## Caenorhabditis elegans 26S proteasome non-ATPase regulatory subunit 5 (CELE_F35G12.12) [Q20058]

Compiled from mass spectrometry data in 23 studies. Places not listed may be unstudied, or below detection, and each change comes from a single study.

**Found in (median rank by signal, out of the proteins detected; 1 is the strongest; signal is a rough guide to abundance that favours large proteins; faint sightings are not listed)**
  whole animal; #960 of 4700 (4 studies, 880 to 1200)
  young adult; #1100 of 5200 (2 studies, 820 to 1500)
  embryo; #720 of 1900 (1 study)
  whole body; #1300 of 5100 (5 studies, 370 to 1600)
  whole organism; #1200 of 4100 (6 studies, 680 to 2200)
  gonad; #1400 of 2500 (1 study)
  larva; #1700 of 3300 (1 study)
  adult worm; #1300 of 1900 (1 study)
  dauer larva; #1600 of 3100 (1 study)

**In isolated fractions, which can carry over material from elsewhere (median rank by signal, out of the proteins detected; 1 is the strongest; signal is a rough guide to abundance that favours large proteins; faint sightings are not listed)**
  whole animal, insoluble fraction; #960 of 3900 (1 study)

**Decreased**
  insoluble fraction of lysate from non-synchronized hsp-17 deletion Caenorhabditis elegans heated at 37 °C; added Sip1 vs no added chaperone: 1.5-fold (n=4)

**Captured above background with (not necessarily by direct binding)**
  immunoprecipitates from wild-type Caenorhabditis elegans at day 5 of adulthood; anti-Lys48-linked polyubiquitin IP vs anti-FLAG control IP: quantified only in K48 polyUb IP (n=3)
  GFP-Trap pull-downs from Caenorhabditis elegans; GCN-1 pull-down vs N2 control: 17-fold (n=3)
  antiserum co-immunoprecipitations from lysate of mixed-stage Caenorhabditis elegans worms; Sip1 pull-down vs pre-immune serum control, at 20 °C: 2.2-fold (n=3)
  antiserum co-immunoprecipitations from lysate of mixed-stage Caenorhabditis elegans worms; Hsp16.2 pull-down vs pre-immune serum control, at 20 °C: 3-fold (n=3)

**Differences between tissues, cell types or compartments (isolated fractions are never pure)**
  Caenorhabditis elegans; gonad vs intestine, tissue pooled from five worms: 5.9-fold higher (n=4)